# Drosophila melanogaster cPges, Cytosolic Prostaglandin E synthase

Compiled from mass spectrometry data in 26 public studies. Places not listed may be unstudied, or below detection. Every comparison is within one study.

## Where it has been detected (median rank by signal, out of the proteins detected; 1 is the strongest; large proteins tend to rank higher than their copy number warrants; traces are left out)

testis  no. 120 of 5700 (1 study)
larva  no. 230 of 5100 (2 studies, 180 to 280)
preblastoderm embryo extract  no. 250 of 2500 (1 study)
S2R+ cells  no. 410 of 4200 (1 study)
embryo  no. 290 of 1600 (1 study)
prepupa  no. 660 of 6900 (1 study)
whole body  no. 510 of 3100 (3 studies, 460 to 670)
head  no. 760 of 4600 (4 studies, 510 to 790)
S2 cells  no. 420 of 1400 (1 study)
S2 cells (Drosophila melanogaster with Cricket paralysis virus)  no. 430 of 1400 (1 study)
flight muscle  no. 730 of 2200 (1 study)
midgut  no. 860 of 1400 (3 studies, 830 to 940)
male accessory gland  no. 880 of 1500 (1 study)

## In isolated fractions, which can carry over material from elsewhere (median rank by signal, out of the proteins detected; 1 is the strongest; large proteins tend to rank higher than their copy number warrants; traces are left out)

L2-4 cells, soluble nuclear extract  no. 120 of 3800 (1 study)
L2-4 cells, final pellet  no. 150 of 3300 (1 study)
L2-4 cells, chromatin  no. 180 of 3400 (1 study)
L2-4 cells, cytoplasm  no. 250 of 3300 (1 study)
L2-4 cells, membranes  no. 350 of 3900 (1 study)
S2 cells, lipid droplets  no. 510 of 4100 (1 study)
brain, mitochondria  no. 500 of 2000 (1 study)

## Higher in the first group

salm knockdown vs wild type — indirect flight muscles of adult Drosophila melanogaster — 1.5× (n=2)

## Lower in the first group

P. entomophila infection (6 h) vs uninfected — dissected guts of adult male Drosophila melanogaster — 1.6× (n=5)

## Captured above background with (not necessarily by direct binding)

Golgi Mgat2-TurboID vs lacZ without TurboID — NeutrAvidin pull-downs of biotinylated proteins from fat body of Drosophila melanogaster larvae 6 h after wing imaginal disc ablation — 9× (n=3)
Golgi Mgat2-TurboID vs cytosolic V5-TurboID labeling — NeutrAvidin pull-downs of biotinylated proteins from fat body of Drosophila melanogaster larvae 0 h after wing imaginal disc ablation — 3.8× (n=3)
Golgi Mgat2-TurboID vs lacZ without TurboID — NeutrAvidin pull-downs of biotinylated proteins from fat body of Drosophila melanogaster larvae 0 h after wing imaginal disc ablation — 16× (n=3)
cytosolic V5-TurboID vs lacZ without TurboID — NeutrAvidin pull-downs of biotinylated proteins from fat body of Drosophila melanogaster larvae 0 h after wing imaginal disc ablation — 4.8× (n=3)
Golgi Mgat2-TurboID vs lacZ without TurboID — NeutrAvidin pull-downs of biotinylated proteins from fat body of non-ablated Drosophila melanogaster larvae, sampled at the 6 h time point — 19× (n=3)
anti-BRP immunoprecipitation vs IgG control — immunoprecipitates from synaptosome preparations of adult Drosophila melanogaster heads — 18× (n=4)
dSTING-MiniTurbo pull-down vs EGFP control — streptavidin pull-downs of biotinylated proteins from Drosophila S2 cells — 5.5× (n=6)

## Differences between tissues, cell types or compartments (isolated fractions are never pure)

jump muscle vs flight muscle — Drosophila melanogaster — 1.5× higher (n=2)